Prothymosin alpha (CELE_T24B8.3) in Caenorhabditis elegans

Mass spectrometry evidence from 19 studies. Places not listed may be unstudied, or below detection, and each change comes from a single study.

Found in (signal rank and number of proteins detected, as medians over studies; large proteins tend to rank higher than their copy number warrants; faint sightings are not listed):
• embryo; #500 of 1900 (1 study)
• dauer larva; #900 of 3100 (1 study)
• whole animal; #1400 of 6000 (1 study)
• larva; #1100 of 3300 (1 study)
• whole organism; #1300 of 4100 (6 studies, 180 to 1900)
• whole body; #1500 of 5100 (5 studies, 520 to 3100)
• L4 larva; #870 of 1700 (1 study)
• young adult; #1900 of 4900 (1 study)

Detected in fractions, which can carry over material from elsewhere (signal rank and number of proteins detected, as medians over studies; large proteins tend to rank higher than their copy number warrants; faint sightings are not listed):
• larva, soluble fraction; #140 of 790 (1 study)
• whole-animal lysate, soluble fraction; #430 of 4000 (1 study)

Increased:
• single whole adult Caenorhabditis elegans worms | adult day 10 vs adult day 1 | quantified only in Day 10 (n=10)
• single whole adult Caenorhabditis elegans worms | adult day 5 vs adult day 1 | quantified only in Day 5 (n=11)
• whole L1 larvae of Caenorhabditis elegans (wild type N2) | UV-B (60 mJ/cm2, 6 h) vs mock treatment | 1.9× (n=5)
• whole adult C. elegans worms | day 5 vs day 1 of adulthood, wild type | 2.8× (n=4)
• whole adult C. elegans worms | day 15 vs day 1 of adulthood, wild type | 2× (n=4)
• whole adult Caenorhabditis elegans worms fed E. coli HT115 | adult day 12 vs adult day 2, both control RNAi | 2.3× (n=5)

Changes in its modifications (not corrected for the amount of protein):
• K43 ubiquitination (diGly remnant on lysine) (Q7JLZ9): whole day-5 adult Caenorhabditis elegans worms | rpn-6 RNAi vs empty-vector RNAi | 2× lower (n=3)